Francisella tularensis Uncharacterized protein (FTN_1618)

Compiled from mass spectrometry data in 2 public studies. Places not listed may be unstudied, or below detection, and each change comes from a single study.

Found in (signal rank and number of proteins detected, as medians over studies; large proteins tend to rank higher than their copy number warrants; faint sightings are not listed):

cultured cells — no. 500 of 1300 (1 study)

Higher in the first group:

membrane-enriched fraction of Francisella tularensis subsp. novicida U112 cultures; lpxD1 null mutant vs wild type, both at 18 °C: 1.7x (n=3)
membrane-enriched fraction of Francisella tularensis subsp. novicida U112 cultures; lpxD1 null mutant vs wild type, both at 25 °C: 1.7x (n=3)